Title: FI19428p1 (salt), Drosophila melanogaster [Q9V9U2]

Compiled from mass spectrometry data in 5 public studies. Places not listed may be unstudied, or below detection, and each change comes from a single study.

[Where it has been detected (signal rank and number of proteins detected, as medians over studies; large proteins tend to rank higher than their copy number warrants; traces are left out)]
• whole body  no. 1300 of 4300 (2 studies, 870 to 1800)
• larva  no. 1600 of 5000 (1 study)
• prepupa  no. 2100 of 6900 (1 study)

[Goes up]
• POLγ exonuclease-deficient mtDNA mutator vs tamas wild-type control [fat body of third instar Drosophila melanogaster larvae]: 5.6× (n=4)
• heterozygous dilp1 mutation vs mtDNA mutator alone [whole third instar Drosophila melanogaster larvae]: 2.1× (n=4)

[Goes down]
• P. entomophila infection (16 h) vs uninfected [dissected guts of adult female Drosophila melanogaster]: 2.1× (n=5)